**TG 18:1_40:8**

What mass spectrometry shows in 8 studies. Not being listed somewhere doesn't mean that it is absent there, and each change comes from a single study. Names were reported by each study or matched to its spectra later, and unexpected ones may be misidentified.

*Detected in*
  blood plasma (Homo sapiens): 2 studies
  liver (Mus musculus): 2 studies
  blood serum (Homo sapiens): 1 study
  A549 cells (Homo sapiens): 1 study
  liver tumor (Mus musculus): 1 study

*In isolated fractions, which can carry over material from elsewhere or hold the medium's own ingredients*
  SH-SY5Y cells, endolysosomes (Homo sapiens): 1 study

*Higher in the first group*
  bone marrow-derived macrophages from male C57BL/6J mice | TLR2 ligand (48 h) vs no ligand, both preloaded with acetylated LDL | 1.7× (n=4)
  bone marrow-derived macrophages from male C57BL/6J mice | TLR3 ligand (48 h) vs no ligand, both preloaded with acetylated LDL | 5× (n=4)
  bone marrow-derived macrophages from male C57BL/6J mice | TLR4 ligand (48 h) vs no ligand, both preloaded with acetylated LDL | 9.9× (n=4)
  bone marrow-derived macrophages from male C57BL/6J mice | TLR7 ligand (48 h) vs no ligand, both preloaded with acetylated LDL | 8.1× (n=4)
  bone marrow-derived macrophages from male C57BL/6J mice | TLR9 ligand (48 h) vs no ligand, both preloaded with acetylated LDL | 2× (n=4)
  bone marrow-derived macrophages from C57BL/6J mice, IFNAR knockout | TLR4 ligand vs untreated, in IFNAR knockout cells | quantified only in TLR4 (n=4)
  liver of adult male C57BL/6N mice | high fat diet vs control diet, both PBS injected | 4.6× (n=4)